== GCDH – Glutaryl-CoA dehydrogenase, mitochondrial in Macaca fascicularis [Q8HXX8] ==

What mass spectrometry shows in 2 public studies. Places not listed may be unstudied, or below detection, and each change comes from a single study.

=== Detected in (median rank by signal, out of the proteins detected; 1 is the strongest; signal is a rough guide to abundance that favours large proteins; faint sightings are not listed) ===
cerebral cortex | no. 2700 of 5300 (1 study)
spinal cord | no. 3200 of 5200 (1 study)

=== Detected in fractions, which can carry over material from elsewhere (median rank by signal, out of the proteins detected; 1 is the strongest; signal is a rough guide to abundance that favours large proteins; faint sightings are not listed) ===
cerebral cortex, synaptosomes | no. 1100 of 7900 (1 study)